**DDTFR10 Ripening regulated protein DDTFR10, Solanum lycopersicum**

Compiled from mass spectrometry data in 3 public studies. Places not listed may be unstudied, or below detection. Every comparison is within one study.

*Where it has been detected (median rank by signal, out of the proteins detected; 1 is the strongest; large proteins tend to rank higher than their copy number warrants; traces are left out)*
stamen | no. 420 of 2100 (1 study)
leaf | no. 880 of 2100 (1 study)

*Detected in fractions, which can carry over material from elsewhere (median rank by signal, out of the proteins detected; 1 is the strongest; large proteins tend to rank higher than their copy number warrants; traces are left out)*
phloem exudate | no. 170 of 1900 (1 study)